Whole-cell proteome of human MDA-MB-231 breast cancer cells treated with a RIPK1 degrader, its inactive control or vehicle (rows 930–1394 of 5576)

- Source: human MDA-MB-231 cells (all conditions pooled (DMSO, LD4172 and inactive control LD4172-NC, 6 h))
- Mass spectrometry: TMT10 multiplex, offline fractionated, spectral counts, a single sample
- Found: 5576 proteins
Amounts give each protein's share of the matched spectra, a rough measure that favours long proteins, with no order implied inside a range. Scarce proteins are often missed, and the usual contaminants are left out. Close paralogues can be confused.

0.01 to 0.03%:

| gene | protein |
| --- | --- |
| ABHD16A | Phosphatidylserine lipase ABHD16A |
| ACAP2 | Arf-GAP with coiled-coil, ANK repeat and PH domain-containing protein 2 |
| ACAT1 | Acetyl-CoA acetyltransferase, mitochondrial |
| ACBD3 | Golgi resident protein GCP60 |
| ACSL1 | Long-chain-fatty-acid--CoA ligase 1 |
| ACSL5 | Long-chain-fatty-acid--CoA ligase 5 |
| ADSS2 | Adenylosuccinate synthetase isozyme 2 |
| AFAP1 | Actin filament-associated protein 1 |
| AFAP1L2 | Actin filament-associated protein 1-like 2 |
| AFG2A | ATPase family gene 2 protein homolog A |
| AGPS | Alkyldihydroxyacetonephosphate synthase, peroxisomal |
| AIFM1 | Apoptosis-inducing factor 1, mitochondrial |
| AK2 | Adenylate kinase 2, mitochondrial |
| AKAP8 | A-kinase anchor protein 8 |
| AKR7A2 | Aflatoxin B1 aldehyde reductase member 2 |
| ALDH2 | Aldehyde dehydrogenase, mitochondrial |
| ALDOC | Fructose-bisphosphate aldolase C |
| ALYREF | THO complex subunit 4 |
| ANK2 | Ankyrin-2 |
| ANKFY1 | Rabankyrin-5 |
| ANKRD17 | Ankyrin repeat domain-containing protein 17 |
| AP1G2 | AP-1 complex subunit gamma-like 2 |
| AP2A2 | AP-2 complex subunit alpha-2 |
| AP2M1 | AP-2 complex subunit mu |
| APAF1 | Apoptotic protease-activating factor 1 |
| ARF3/ARF1 | ADP-ribosylation factor 3 |
| ARFGAP2 | ADP-ribosylation factor GTPase-activating protein 2 |
| ARHGAP18 | Rho GTPase-activating protein 18 |
| ARHGAP21 | Rho GTPase-activating protein 21 |
| ARID1A | AT-rich interactive domain-containing protein 1A |
| ARMC6 | Armadillo repeat-containing protein 6 |
| ARPC1B | Actin-related protein 2/3 complex subunit 1B |
| ASAP1 | Arf-GAP with SH3 domain, ANK repeat and PH domain-containing protein 1 |
| ASCC3 | Activating signal cointegrator 1 complex subunit 3 |
| ASMTL | Probable bifunctional dTTP/UTP pyrophosphatase/methyltransferase protein |
| ASNS | Asparagine synthetase [glutamine-hydrolyzing] |
| ATAD2 | ATPase family AAA domain-containing protein 2 |
| ATG2A | Autophagy-related protein 2 homolog A |
| ATL3 | Atlastin-3 |
| ATP13A1 | Endoplasmic reticulum transmembrane helix translocase |
| ATP6V1C1 | V-type proton ATPase subunit C 1 |
| ATXN2 | Ataxin-2 |
| BAIAP2 | BAR/IMD domain-containing adapter protein 2 |
| BCAR3 | Breast cancer anti-estrogen resistance protein 3 |
| BCR | Breakpoint cluster region protein |
| BOP1 | Ribosome biogenesis protein BOP1 |
| BSG | Basigin |
| BYSL | Bystin |
| BZW1 | eIF5-mimic protein 2 |
| C3 | Complement C3 |
| CACYBP | Calcyclin-binding protein |
| CAPNS1 | Calpain small subunit 1 |
| CAPZA1 | F-actin-capping protein subunit alpha-1 |
| CAT | Catalase |
| CAVIN2 | Caveolae-associated protein 2 |
| CCAR1 | Cell division cycle and apoptosis regulator protein 1 |
| CCDC124 | Coiled-coil domain-containing protein 124 |
| CCDC22 | Coiled-coil domain-containing protein 22 |
| CCDC93 | Coiled-coil domain-containing protein 93 |
| CCDC9B | Coiled-coil domain-containing protein 9B |
| CCT6A | T-complex protein 1 subunit zeta |
| CD2AP | CD2-associated protein |
| CDC27 | Cell division cycle protein 27 homolog |
| CDC5L | Cell division cycle 5-like protein |
| CDCP1 | CUB domain-containing protein 1 |
| CDK1 | Cyclin-dependent kinase 1 |
| CDK11B | Cyclin-dependent kinase 11B |
| CEMIP | Cell migration-inducing and hyaluronan-binding protein |
| CEMIP2 | Cell surface hyaluronidase CEMIP2 |
| CEP131 | Centrosomal protein of 131 kDa |
| CEP170B | Centrosomal protein of 170 kDa protein B |
| CEP350 | Centrosome-associated protein 350 |
| CGAS | Cyclic GMP-AMP synthase |
| CHD8 | Chromodomain-helicase-DNA-binding protein 8 |
| CKB | Creatine kinase B-type |
| CLIC6 | Chloride intracellular channel protein 6 |
| CLINT1 | Clathrin interactor 1 |
| CLPX | ATP-dependent clpX-like chaperone, mitochondrial |
| CLSPN | Claspin |
| CLTA | Clathrin light chain A |
| CMTR1 | Cap-specific mRNA (nucleoside-2'-O-)-methyltransferase 1 |
| CNN2 | Calponin-2 |
| CORO1B | Coronin-1B |
| CORO7 | Coronin-7 |
| COX5A | Cytochrome c oxidase subunit 5A, mitochondrial |
| CPNE3 | Copine-3 |
| CPSF7 | Cleavage and polyadenylation specificity factor subunit 7 |
| CRTAP | Cartilage-associated protein |
| CRYBG3 | Very large A-kinase anchor protein |
| CSTF3 | Cleavage stimulation factor subunit 3 |
| CTNNB1 | Catenin beta-1 |
| CTTNBP2NL | CTTNBP2 N-terminal-like protein |
| CUL1 | Cullin-1 |
| CUL2 | Cullin-2 |
| CUL4A | Cullin-4A |
| CUX1 | Homeobox protein cut-like 1 |
| CWC22 | Pre-mRNA-splicing factor CWC22 homolog |
| CYP1B1 | Cytochrome P450 1B1 |
| DBN1 | Drebrin |
| DBNL | Drebrin-like protein |
| DDAH1 | N(G),N(G)-dimethylarginine dimethylaminohydrolase 1 |
| DDX19A | ATP-dependent RNA helicase DDX19A |
| DENND4C | DENN domain-containing protein 4C |
| DHX57 | Putative ATP-dependent RNA helicase DHX57 |
| DIAPH3 | Protein diaphanous homolog 3 |
| DIS3 | Exosome complex exonuclease RRP44 |
| DKC1 | H/ACA ribonucleoprotein complex subunit DKC1 |
| DLGAP5 | Disks large-associated protein 5 |
| DLST | Dihydrolipoyllysine-residue succinyltransferase component of 2-oxoglutarate dehydrogenase complex, mitochondrial |
| DNAJA1 | DnaJ homolog subfamily A member 1 |
| DNAJB11 | DnaJ homolog subfamily B member 11 |
| DNAJC1 | DnaJ homolog subfamily C member 1 |
| DNAJC13 | DnaJ homolog subfamily C member 13 |
| DNAJC9 | DnaJ homolog subfamily C member 9 |
| DNTTIP2 | Deoxynucleotidyltransferase terminal-interacting protein 2 |
| DOCK1 | Dedicator of cytokinesis protein 1 |
| DOCK5 | Dedicator of cytokinesis protein 5 |
| DSTN | Destrin |
| DTYMK | Thymidylate kinase |
| DYSF | Dysferlin |
| ECHS1 | Enoyl-CoA hydratase, mitochondrial |
| EEF1B2 | Elongation factor 1-beta |
| EFHD2 | EF-hand domain-containing protein D2 |
| EHD2 | EH domain-containing protein 2 |
| EHD4 | EH domain-containing protein 4 |
| EIF3G | Eukaryotic translation initiation factor 3 subunit G |
| EIF3H | Eukaryotic translation initiation factor 3 subunit H |
| EIF3J | Eukaryotic translation initiation factor 3 subunit J |
| EIF3L | Eukaryotic translation initiation factor 3 subunit L |
| ELAC2 | Zinc phosphodiesterase ELAC protein 2 |
| ELMO2 | Engulfment and cell motility protein 2 |
| ELP1 | Elongator complex protein 1 |
| EMC1 | ER membrane protein complex subunit 1 |
| ENO3 | Beta-enolase |
| EP300 | Histone acetyltransferase p300 |
| EP400 | E1A-binding protein p400 |
| EPHB2 | Ephrin type-B receptor 2 |
| EPS15 | Epidermal growth factor receptor substrate 15 |
| ERCC6L | DNA excision repair protein ERCC-6-like |
| ERLIN1 | Erlin-1 |
| ERP44 | Endoplasmic reticulum resident protein 44 |
| ESYT1 | Extended synaptotagmin-1 |
| ESYT2 | Extended synaptotagmin-2 |
| ETF1 | Eukaryotic peptide chain release factor subunit 1 |
| ETFB | Electron transfer flavoprotein subunit beta |
| EXOC2 | Exocyst complex component 2 |
| EXOC3 | Exocyst complex component 3 |
| EXOC4 | Exocyst complex component 4 |
| EXOC6B | Exocyst complex component 6B |
| EXOC7 | Exocyst complex component 7 |
| EXOC8 | Exocyst complex component 8 |
| FAM50A | Protein FAM50A |
| FCHSD1 | F-BAR and double SH3 domains protein 1 |
| FERMT2 | Fermitin family homolog 2 |
| FHOD1 | FH1/FH2 domain-containing protein 1 |
| FKBP9 | Peptidyl-prolyl cis-trans isomerase FKBP9 |
| FLOT1 | Flotillin-1 |
| FLOT2 | Flotillin-2 |
| FNBP1L | Formin-binding protein 1-like |
| GAK | Cyclin-G-associated kinase |
| GALK1 | Galactokinase |
| GALNT2 | Polypeptide N-acetylgalactosaminyltransferase 2 |
| GATAD2A | Transcriptional repressor p66-alpha |
| GBE1 | 1,4-alpha-glucan-branching enzyme |
| GCC1 | GRIP and coiled-coil domain-containing protein 1 |
| GCC2 | GRIP and coiled-coil domain-containing protein 2 |
| GIGYF2 | GRB10-interacting GYF protein 2 |
| GLOD4 | Glyoxalase domain-containing protein 4 |
| GMPS | GMP synthase [glutamine-hydrolyzing] |
| GNAI2 | Guanine nucleotide-binding protein G(i) subunit alpha-2 |
| GNB4 | Guanine nucleotide-binding protein subunit beta-4 |
| GOT1 | Aspartate aminotransferase, cytoplasmic |
| GRN | Progranulin |
| GRSF1 | G-rich sequence factor 1 |
| GSTO1 | Glutathione S-transferase omega-1 |
| GTF2F1 | General transcription factor IIF subunit 1 |
| HAUS6 | HAUS augmin-like complex subunit 6 |
| HDGFL2 | Hepatoma-derived growth factor-related protein 2 |
| HELLS | Lymphoid-specific helicase |
| HGH1 | Protein HGH1 homolog |
| HIBADH | 3-hydroxyisobutyrate dehydrogenase, mitochondrial |
| HM13 | Signal peptide peptidase |
| HNRNPUL1 | Heterogeneous nuclear ribonucleoprotein U-like protein 1 |
| HNRNPUL2 | Heterogeneous nuclear ribonucleoprotein U-like protein 2 |
| HOOK3 | Protein Hook homolog 3 |
| HSD17B10 | 3-hydroxyacyl-CoA dehydrogenase type-2 |
| HSD17B4 | Peroxisomal multifunctional enzyme type 2 |
| HSPA6 | Heat shock 70 kDa protein 6 |
| HSPG2 | Basement membrane-specific heparan sulfate proteoglycan core protein |
| HTT | Huntingtin |
| IFI16 | Gamma-interferon-inducible protein 16 |
| ILF2 | Interleukin enhancer-binding factor 2 |
| IPO4 | Importin-4 |
| IPO7 | Importin-7 |
| IRGQ | Immunity-related GTPase family Q protein |
| ITGA6 | Integrin alpha-6 |
| ITGB3 | Integrin beta-3 |
| KANK2 | KN motif and ankyrin repeat domain-containing protein 2 |
| KIAA1671 | Uncharacterized protein KIAA1671 |
| KIF20B | Kinesin-like protein KIF20B |
| KIF3A | Kinesin-like protein KIF3A |
| KIF4A | Chromosome-associated kinesin KIF4A |
| KLC4 | Kinesin light chain 4 |
| KNTC1 | Kinetochore-associated protein 1 |
| KPNA2 | Importin subunit alpha-1 |
| KPNA6 | Importin subunit alpha-7 |
| LACTB | Serine beta-lactamase-like protein LACTB, mitochondrial |
| LAMB1 | Laminin subunit beta-1 |
| LARP4B | La-related protein 4B |
| LARP7 | La-related protein 7 |
| LGALS3 | Galectin-3 |
| LGALS3BP | Galectin-3-binding protein |
| LIMD1 | LIM domain-containing protein 1 |
| LRSAM1 | E3 ubiquitin-protein ligase LRSAM1 |
| LSS | Lanosterol synthase |
| LTBP4 | Latent-transforming growth factor beta-binding protein 4 |
| MARCKSL1 | MARCKS-related protein |
| MARK3 | MAP/microtubule affinity-regulating kinase 3 |
| MARS1 | Methionine--tRNA ligase, cytoplasmic |
| MAT2A | S-adenosylmethionine synthase isoform type-2 |
| MCCC2 | Methylcrotonoyl-CoA carboxylase beta chain, mitochondrial |
| MCM4 | DNA replication licensing factor MCM4 |
| MEPCE | 7SK snRNA methylphosphate capping enzyme |
| MET | Hepatocyte growth factor receptor |
| MICAL2 | [F-actin]-monooxygenase MICAL2 |
| MICAL3 | [F-actin]-monooxygenase MICAL3 |
| MMS19 | MMS19 nucleotide excision repair protein homolog |
| MON2 | Protein MON2 homolog |
| MPDZ | Multiple PDZ domain protein |
| MRE11 | Double-strand break repair protein MRE11 |
| MROH1 | Maestro heat-like repeat-containing protein family member 1 |
| MRPS9 | Small ribosomal subunit protein uS9m |
| MTDH | Protein LYRIC |
| MTREX | Exosome RNA helicase MTR4 |
| NAE1 | NEDD8-activating enzyme E1 regulatory subunit |
| NARS1 | Asparagine--tRNA ligase, cytoplasmic |
| NBN | Nibrin |
| NCAPG | Condensin complex subunit 3 |
| NCBP1 | Nuclear cap-binding protein subunit 1 |
| NCKAP1 | Nck-associated protein 1 |
| NCOR2 | Nuclear receptor corepressor 2 |
| NEDD4L | E3 ubiquitin-protein ligase NEDD4-like |
| NHERF1 | Na(+)/H(+) exchange regulatory cofactor NHE-RF1 |
| NHERF2 | Na(+)/H(+) exchange regulatory cofactor NHE-RF2 |
| NIBAN1 | Protein Niban 1 |
| NMI | N-myc-interactor |
| NOL8 | Nucleolar protein 8 |
| NOMO3 | BOS complex subunit NOMO3 |
| NR3C1 | Glucocorticoid receptor |
| NSDHL | Sterol-4-alpha-carboxylate 3-dehydrogenase, decarboxylating |
| NSRP1 | Nuclear speckle splicing regulatory protein 1 |
| NUP107 | Nuclear pore complex protein Nup107 |
| NUP133 | Nuclear pore complex protein Nup133 |
| NUP210 | Nuclear pore membrane glycoprotein 210 |
| NUP50 | Nuclear pore complex protein Nup50 |
| OBSL1 | Obscurin-like protein 1 |
| OSBPL8 | Oxysterol-binding protein-related protein 8 |
| P4HA2 | Prolyl 4-hydroxylase subunit alpha-2 |
| PACS1 | Phosphofurin acidic cluster sorting protein 1 |
| PACSIN3 | Protein kinase C and casein kinase substrate in neurons protein 3 |
| PAF1 | RNA polymerase II-associated factor 1 homolog |
| PARP4 | Protein mono-ADP-ribosyltransferase PARP4 |
| PATL1 | Protein PAT1 homolog 1 |
| PBDC1 | Protein PBDC1 |
| PDHA1 | Pyruvate dehydrogenase E1 component subunit alpha, somatic form, mitochondrial |
| PDHB | Pyruvate dehydrogenase E1 component subunit beta, mitochondrial |
| PDLIM7 | PDZ and LIM domain protein 7 |
| PDPR | Pyruvate dehydrogenase phosphatase regulatory subunit, mitochondrial |
| PDS5B | Sister chromatid cohesion protein PDS5 homolog B |
| PEPD | Xaa-Pro dipeptidase |
| PGD | 6-phosphogluconate dehydrogenase, decarboxylating |
| PGM3 | Phosphoacetylglucosamine mutase |
| PI4KA | Phosphatidylinositol 4-kinase alpha |
| PKP3 | Plakophilin-3 |
| PKP4 | Plakophilin-4 |
| PLIN2 | Perilipin-2 |
| PLOD2 | Procollagen-lysine,2-oxoglutarate 5-dioxygenase 2 |
| PLXNA1 | Plexin-A1 |
| PNKP | Bifunctional polynucleotide phosphatase/kinase |
| PNP | Purine nucleoside phosphorylase |
| POGLUT3 | Protein O-glucosyltransferase 3 |
| POR | NADPH--cytochrome P450 reductase |
| PPIP5K2 | Inositol hexakisphosphate and diphosphoinositol-pentakisphosphate kinase 2 |
| PPP1CC | Serine/threonine-protein phosphatase PP1-gamma catalytic subunit |
| PPP1R12C | Protein phosphatase 1 regulatory subunit 12C |
| PPP4R3A | Serine/threonine-protein phosphatase 4 regulatory subunit 3A |
| PRDX2 | Peroxiredoxin-2 |
| PREP | Prolyl endopeptidase |
| PRKAA1 | 5'-AMP-activated protein kinase catalytic subunit alpha-1 |
| PRKAR2A | cAMP-dependent protein kinase type II-alpha regulatory subunit |
| PRMT5 | Protein arginine N-methyltransferase 5 |
| PRPF3 | U4/U6 small nuclear ribonucleoprotein Prp3 |
| PSAP | Prosaposin |
| PSMA5 | Proteasome subunit alpha type-5 |
| PSMA7 | Proteasome subunit alpha type-7 |
| PSMB2 | Proteasome subunit beta type-2 |
| PSMD6 | 26S proteasome non-ATPase regulatory subunit 6 |
| PSME2 | Proteasome activator complex subunit 2 |
| PTGES3 | Prostaglandin E synthase 3 |
| PUF60 | Poly(U)-binding-splicing factor PUF60 |
| PUM1 | Pumilio homolog 1 |
| PXDN | Peroxidasin homolog |
| PXN | Paxillin |
| RAB11A/RAB11B | Ras-related protein Rab-11A |
| RAB11FIP1 | Rab11 family-interacting protein 1 |
| RAB14 | Ras-related protein Rab-14 |
| RAB5A | Ras-related protein Rab-5A |
| RABGAP1 | Rab GTPase-activating protein 1 |
| RABGGTA | Geranylgeranyl transferase type-2 subunit alpha |
| RAD23B | UV excision repair protein RAD23 homolog B |
| RAP1B | Ras-related protein Rap-1b |
| RAP1GDS1 | Rap1 GTPase-GDP dissociation stimulator 1 |
| RB1CC1 | RB1-inducible coiled-coil protein 1 |
| RBM15 | RNA-binding protein 15 |
| RBM27 | RNA-binding protein 27 |
| RBM28 | RNA-binding protein 28 |
| RBM3 | RNA-binding protein 3 |
| RBM8A | RNA-binding protein 8A |
| RHBDF2 | Inactive rhomboid protein 2 |
| RICTOR | Rapamycin-insensitive companion of mTOR |
| RIPOR1 | Rho family-interacting cell polarization regulator 1 |
| RNPEP | Aminopeptidase B |
| RO60 | RNA-binding protein RO60 |
| RPL14 | Large ribosomal subunit protein eL14 |
| RPL17 | Large ribosomal subunit protein uL22 |
| RPL19 | Large ribosomal subunit protein eL19 |
| RPL23 | Large ribosomal subunit protein uL14 |
| RPL24 | Large ribosomal subunit protein eL24 |
| RPLP0 | Large ribosomal subunit protein uL10 |
| RPLP2 | Large ribosomal subunit protein P2 |
| RPN2 | Dolichyl-diphosphooligosaccharide--protein glycosyltransferase subunit 2 |
| RPS11 | Small ribosomal subunit protein uS17 |
| RPS21 | Small ribosomal subunit protein eS21 |
| RPS28 | Small ribosomal subunit protein eS28 |
| RPS5 | Small ribosomal subunit protein uS7 |
| RPS7 | Small ribosomal subunit protein eS7 |
| RPS8 | Small ribosomal subunit protein eS8 |
| RPTOR | Regulatory-associated protein of mTOR |
| RRP9 | U3 small nucleolar RNA-interacting protein 2 |
| RTCB | RNA-splicing ligase RtcB homolog |
| RTF1 | RNA polymerase-associated protein RTF1 homolog |
| S100A4 | Protein S100-A4 |
| SACS | Sacsin |
| SAE1 | SUMO-activating enzyme subunit 1 |
| SAMD9 | Sterile alpha motif domain-containing protein 9 |
| SAP18 | Histone deacetylase complex subunit SAP18 |
| SBDS | Ribosome maturation protein SBDS |
| SBF1 | Myotubularin-related protein 5 |
| SCYL1 | N-terminal kinase-like protein |
| SDHA | Succinate dehydrogenase [ubiquinone] flavoprotein subunit, mitochondrial |
| SEC16A | Protein transport protein Sec16A |
| SEC23IP | SEC23-interacting protein |
| SEC63 | Translocation protein SEC63 homolog |
| SET | Protein SET |
| SETD2 | Histone-lysine N-methyltransferase SETD2 |
| SFXN1 | Sideroflexin-1 |
| SH3BGRL3 | SH3 domain-binding glutamic acid-rich-like protein 3 |
| SIN3A | Paired amphipathic helix protein Sin3a |
| SIPA1L1 | Signal-induced proliferation-associated 1-like protein 1 |
| SLC12A4 | Solute carrier family 12 member 4 |
| SLC1A5 | Neutral amino acid transporter B(0) |
| SLC25A13 | Electrogenic aspartate/glutamate antiporter SLC25A13, mitochondrial |
| SLC25A3 | Solute carrier family 25 member 3 |
| SLC27A4 | Long-chain fatty acid transport protein 4 |
| SLC4A1AP | Kanadaptin |
| SMARCA4 | SWI/SNF-related matrix-associated actin-dependent regulator of chromatin subfamily A member 4 |
| SMS | Spermine synthase |
| SMU1 | WD40 repeat-containing protein SMU1 |
| SNW1 | SNW domain-containing protein 1 |
| SNX2 | Sorting nexin-2 |
| SOD1 | Superoxide dismutase [Cu-Zn] |
| SORCS2 | VPS10 domain-containing receptor SorCS2 |
| SPAG5 | Sperm-associated antigen 5 |
| SPART | Spartin |
| SPATS2L | SPATS2-like protein |
| SPECC1 | Cytospin-B |
| SQOR | Sulfide:quinone oxidoreductase, mitochondrial |
| SRGAP2 | SLIT-ROBO Rho GTPase-activating protein 2 |
| SRP54 | Signal recognition particle subunit SRP54 |
| SRSF3 | Serine/arginine-rich splicing factor 3 |
| SRSF7 | Serine/arginine-rich splicing factor 7 |
| STAG2 | Cohesin subunit SA-2 |
| STBD1 | Starch-binding domain-containing protein 1 |
| STUB1 | E3 ubiquitin-protein ligase CHIP |
| STXBP2 | Syntaxin-binding protein 2 |
| STXBP3 | Syntaxin-binding protein 3 |
| SUCLA2 | Succinate--CoA ligase [ADP-forming] subunit beta, mitochondrial |
| SUGT1 | Protein SGT1 homolog |
| SUPT5H | Transcription elongation factor SPT5 |
| SURF6 | Surfeit locus protein 6 |
| SYNJ2 | Synaptojanin-2 |
| TAOK3 | Serine/threonine-protein kinase TAO3 |
| TAP2 | Antigen peptide transporter 2 |
| TASOR | Protein TASOR |
| TBC1D4 | TBC1 domain family member 4 |
| TBCB | Tubulin-folding cofactor B |
| TBK1 | Serine/threonine-protein kinase TBK1 |
| TCEA1 | Transcription elongation factor A protein 1 |
| TENM3 | Teneurin-3 |
| TES | Testin |
| TFAM | Transcription factor A, mitochondrial |
| THOC1 | THO complex subunit 1 |
| THOC2 | THO complex subunit 2 |
| THOP1 | Thimet oligopeptidase |
| TIMM44 | Mitochondrial import inner membrane translocase subunit TIM44 |
| TJAP1 | Tight junction-associated protein 1 |
| TMED2 | Transmembrane emp24 domain-containing protein 2 |
| TMOD3 | Tropomodulin-3 |
| TMX1 | Thioredoxin-related transmembrane protein 1 |
| TNFAIP2 | Tumor necrosis factor alpha-induced protein 2 |
| TNPO3 | Transportin-3 |
| TNS3 | Tensin-3 |
| TOMM70 | Mitochondrial import receptor subunit TOM70 |
| TONSL | Tonsoku-like protein |
| TPD52L2 | Tumor protein D54 |
| TPP2 | Tripeptidyl-peptidase 2 |
| TPX2 | Targeting protein for Xklp2 |
| TRIM33 | E3 ubiquitin-protein ligase TRIM33 |
| TRIOBP | TRIO and F-actin-binding protein |
| TRMT1 | tRNA (guanine(26)-N(2))-dimethyltransferase |
| TSC2 | Tuberin |
| TUBB3 | Tubulin beta-3 chain |
| TUBGCP3 | Gamma-tubulin complex component 3 |
| TXNRD1 | Thioredoxin reductase 1, cytoplasmic |
| UAP1 | UDP-N-acetylhexosamine pyrophosphorylase |
| UBA6 | Ubiquitin-like modifier-activating enzyme 6 |
| UBE3A | Ubiquitin-protein ligase E3A |
| UBE3C | Ubiquitin-protein ligase E3C |
| UBR2 | E3 ubiquitin-protein ligase UBR2 |
| UBR7 | Putative E3 ubiquitin-protein ligase UBR7 |
| UBXN4 | UBX domain-containing protein 4 |
| UGP2 | UTP--glucose-1-phosphate uridylyltransferase |
| UNC13D | Protein unc-13 homolog D |
| UPP1 | Uridine phosphorylase 1 |
| USP14 | Ubiquitin carboxyl-terminal hydrolase 14 |
| USP15 | Ubiquitin carboxyl-terminal hydrolase 15 |
| USP16 | Ubiquitin carboxyl-terminal hydrolase 16 |
| USP34 | Ubiquitin carboxyl-terminal hydrolase 34 |
| USP39 | Ubiquitin carboxyl-terminal hydrolase 39 |
| USP4 | Ubiquitin carboxyl-terminal hydrolase 4 |
| UTP14A | U3 small nucleolar RNA-associated protein 14 homolog A |
| UTP6 | U3 small nucleolar RNA-associated protein 6 homolog |
| VAT1 | Synaptic vesicle membrane protein VAT-1 homolog |
| VCPIP1 | Deubiquitinating protein VCPIP1 |
| VPS13A | Intermembrane lipid transfer protein VPS13A |
| VPS52 | Vacuolar protein sorting-associated protein 52 homolog |
| VPS53 | Vacuolar protein sorting-associated protein 53 homolog |
| WAPL | Wings apart-like protein homolog |
| WASHC2A | WASH complex subunit 2A |
| WASHC5 | WASH complex subunit 5 |
| WDR11 | WD repeat-containing protein 11 |
| WDR36 | WD repeat-containing protein 36 |
| WDR48 | WD repeat-containing protein 48 |
| XAB2 | Pre-mRNA-splicing factor SYF1 |
| XPNPEP1 | Xaa-Pro aminopeptidase 1 |
| XRN1 | 5'-3' exoribonuclease 1 |
| YAP1 | Transcriptional coactivator YAP1 |
| YWHAB | 14-3-3 protein beta/alpha |
| ZC3H13 | Zinc finger CCCH domain-containing protein 13 |
| ZCCHC8 | Zinc finger CCHC domain-containing protein 8 |
| ZNF326 | DBIRD complex subunit ZNF326 |
| ZNF598 | E3 ubiquitin-protein ligase ZNF598 |
| ZNF622 | Cytoplasmic 60S subunit biogenesis factor ZNF622 |
| ZPR1 | Zinc finger protein ZPR1 |
| ZZEF1 | Zinc finger ZZ-type and EF-hand domain-containing protein 1 |